Structural proteins of purified Pectobacterium phage phiTE virions

Purified virions of phiTE, a bacteriophage that infects the plant-pathogenic bacterium Pectobacterium, were separated by SDS-PAGE. The gel lanes were cut into molecular-weight slices and analysed by LC-MS/MS to find which phage-encoded proteins make up the particle.

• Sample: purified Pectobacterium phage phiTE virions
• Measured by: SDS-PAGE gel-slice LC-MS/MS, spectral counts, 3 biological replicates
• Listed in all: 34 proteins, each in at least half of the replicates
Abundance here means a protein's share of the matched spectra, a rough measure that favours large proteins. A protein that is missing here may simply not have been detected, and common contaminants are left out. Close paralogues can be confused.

rank	gene or accession	name	share (ppm)	seen in
1	448244955	putative major head protein	280000	3/3
2	448244964	structural protein	170000	3/3
3	374717282	virion structural protein	83000	3/3
4	448244954	head stabilization/decoration protein	70000	3/3
5	374717308	putative tail fiber protein	54000	3/3
6	374717276	hypothetical protein phiTE_209	49000	3/3
7	374717290	structural protein	46000	3/3
8	374717303	hypothetical protein phiTE_236	44000	3/3
9	448244970	putative tape measure protein	40000	3/3
10	448244959	hypothetical protein phiTE_217	30000	3/3
11	448244976	putative baseplate assembly protein	25000	3/3
12	448244971	hypothetical protein phiTE_229	19000	3/3
13	448244945	hypothetical protein phiTE_203	11000	3/3
14	448244960	hypothetical protein phiTE_218	9900	3/3
15	448244977	hypothetical protein phiTE_235	9200	3/3
16	374717309	hypothetical protein phiTE_242	9000	3/3
17	374717288	hypothetical protein phiTE_221	7400	3/3
18	374717297	hypothetical protein phiTE_230	6000	3/3
19	374717298	hypothetical protein phiTE_231	5700	3/3
20	448244975	hypothetical protein phiTE_233	5700	3/3
21	448244962	hypothetical protein phiTE_220	5400	3/3
22	448244953	hypothetical protein phiTE_211	4700	3/3
23	448244974	putative baseplate assembly protein	4000	3/3
24	448244961	hypothetical protein phiTE_219	3400	3/3
25	448244906	hypothetical protein phiTE_164	920	3/3
26	374717291	hypothetical protein phiTE_224	760	3/3
27	448244952	hypothetical protein phiTE_210	750	3/3
28	374717273	terminase large subunit	680	3/3
29	448244888	phosphate starvation-inducible phoH-like protein	510	3/3
30	374717118	hypothetical protein phiTE_051	340	3/3
31	374717281	hypothetical protein phiTE_214	340	3/3
32	374717221	ribonucleoside triphosphate reductase alpha chain	340	3/3
33	374717305	putative membrane protein	330	2/3
34	374717219	ribonucleotide-diphosphate reductase subunit beta	250	3/3

The putative major head protein leads, followed by other structural, head-decoration, tail-fibre, tape-measure and baseplate proteins, which matches the makeup of a tailed phage particle. Many hypothetical proteins encoded in the same genomic region also appear and are candidate virion components. Low-level hits such as the terminase large subunit and ribonucleotide reductase subunits may be packaged or co-purifying non-structural proteins rather than true capsid parts. Values are each protein's share of the total spectral counts, not absolute amounts. The three replicates are gel lanes, which may all come from a single virion preparation rather than independent ones.